## Acinetobacter baumannii ATP synthase subunit a (atpB)

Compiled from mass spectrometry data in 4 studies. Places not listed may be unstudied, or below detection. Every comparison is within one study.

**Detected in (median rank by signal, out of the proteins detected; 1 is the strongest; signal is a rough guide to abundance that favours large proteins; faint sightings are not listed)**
cultured cells — #620 of 2000 (2 studies, 590 to 650)

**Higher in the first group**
cultured Acinetobacter baumannii multi-drug resistant environmental strain AB472 cells grown in LB broth | lyophilized vs flash-frozen cell pellets before bead-beating | 8.3× (n=5)

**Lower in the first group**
whole-cell lysates of Acinetobacter baumannii AB5075 grown in LB | surA skp degP triple knockout vs wild type | 1.6× (n=3)

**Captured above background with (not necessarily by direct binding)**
Acinetobacter baumannii ATCC 17978 cultures, streptavidin pull-downs after photoaffinity labelling | 1x MIC photoaffinity probe with UV vs DMSO control without probe | 3.8× (n=4)